# Human umbilical vein endothelial cell proteome after 48 h of 0.5 mM glyoxal

Glyoxal is a cell-permeable dicarbonyl that modifies lysines to carboxymethyllysine, a major advanced glycation end product. Primary human umbilical vein endothelial cells were exposed to 0.5 mM glyoxal for 48 h and compared with untreated cells.

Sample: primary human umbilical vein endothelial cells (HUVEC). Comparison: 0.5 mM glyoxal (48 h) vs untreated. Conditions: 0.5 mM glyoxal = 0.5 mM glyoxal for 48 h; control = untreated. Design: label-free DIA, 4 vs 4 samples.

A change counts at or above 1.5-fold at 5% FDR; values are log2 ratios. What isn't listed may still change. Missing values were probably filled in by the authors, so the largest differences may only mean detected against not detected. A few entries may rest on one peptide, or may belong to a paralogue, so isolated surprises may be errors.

Of 5363 proteins compared, 19 were higher and 2 lower in “0.5 mM glyoxal” than in “control”.

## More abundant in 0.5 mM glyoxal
• E3 ubiquitin-protein ligase TRIM52 (TRIM52) [Q96A61] | +4.8, 4/4 agree
• Heme oxygenase 1 (HMOX1) [P09601] | +4.6, 4/4 agree
• MOB kinase activator 1A (MOB1A) [Q9H8S9] | +1.6, 4/4 agree
• Phosphoserine aminotransferase (PSAT1) [Q9Y617] | +1.4, 4/4 agree
• Leucine-rich repeat-containing protein 58 (LRRC58) [Q96CX6] | +1.4, 4/4 agree
• Rho GTPase-activating protein 35 (ARHGAP35) [Q9NRY4] | +1.2, 4/4 agree
• Phosphoglucomutase-1 (PGM1) [P36871] | +1.2, 4/4 agree
• Asparagine synthetase [glutamine-hydrolyzing] (ASNS) [P08243] | +1.2, 4/4 agree
• Proton-coupled zinc antiporter SLC30A9, mitochondrial (SLC30A9) [Q6PML9] | +1.1, 4/4 agree
• Tricarboxylate transport protein, mitochondrial (SLC25A1) [P53007] | +1.1, 4/4 agree
• Amino acid transporter heavy chain SLC3A2 (SLC3A2) [P08195] | +1.0, 4/4 agree
• Pseudouridylate synthase TRUB1 (TRUB1) [Q8WWH5] | +1.0, 4/4 agree
• Phosphoenolpyruvate carboxykinase [GTP], mitochondrial (PCK2) [Q16822] | +1.0, 4/4 agree
• Glutamate--cysteine ligase regulatory subunit (GCLM) [P48507] | +1.0, 4/4 agree
• Serine--tRNA ligase, cytoplasmic (SARS1) [P49591] | +0.9, 4/4 agree
• Leucine-rich repeat serine/threonine-protein kinase 1 (LRRK1) [Q38SD2] | +0.8, 4/4 agree
• D-3-phosphoglycerate dehydrogenase (PHGDH) [O43175] | +0.8, 4/4 agree
• Glycine--tRNA ligase (GARS1) [P41250] | +0.7, 4/4 agree
• Protein PRR14L (PRR14L) [Q5THK1] | +0.6, 4/4 agree

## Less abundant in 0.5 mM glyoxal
• Basement membrane-specific heparan sulfate proteoglycan core protein (HSPG2) [P98160] | -0.7, 4/4 agree
• Elongator complex protein 3 (ELP3) [Q9H9T3] | -0.6, 4/4 agree

Heme oxygenase 1 and glutamate-cysteine ligase regulatory subunit point to an oxidative or electrophilic stress response. A second group, including PHGDH, PSAT1, ASNS, SLC3A2 and the serine and glycine tRNA ligases, belongs to the amino-acid stress program controlled by ATF4.